== Pinoresinol ==

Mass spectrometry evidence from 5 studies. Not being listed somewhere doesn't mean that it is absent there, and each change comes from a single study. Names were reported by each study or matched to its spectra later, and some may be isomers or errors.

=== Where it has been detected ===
- edible part (Allium sativum); 1 study
- plant tissue (Amorpha fruticosa); 1 study
- plant tissue (Astragalus membranaceus); 1 study
- plant tissue (Clematis chinensis); 1 study
- plant tissue (Coptis chinensis); 1 study
- leaf (Cucumis melo); 1 study
- plant tissue (Cycas revoluta); 1 study
- plant tissue (Forsythia viridissima); 1 study
- edible part (Fragaria x ananassa); 1 study
- plant tissue (Ilex latifolia); 1 study
- whole plant (Leonurus japonicus); 1 study
- plant tissue (Lycium chinense); 1 study
- edible part (Ocimum basilicum); 1 study
- edible part (Olea europaea); 1 study
- leaf (Oryza sativa); 1 study
- fruit (Phoenix dactylifera); 1 study
- plant tissue (Platycodon grandiflorus); 1 study
- plant tissue (Rhynchosia volubilis); 1 study
- plant tissue (Rosa multiflora); 1 study
- plant tissue (Stachyurus yunnanensis); 1 study
- plant tissue (Stemona japonica); 1 study
- mixed tissues (Taxus wallichiana); 1 study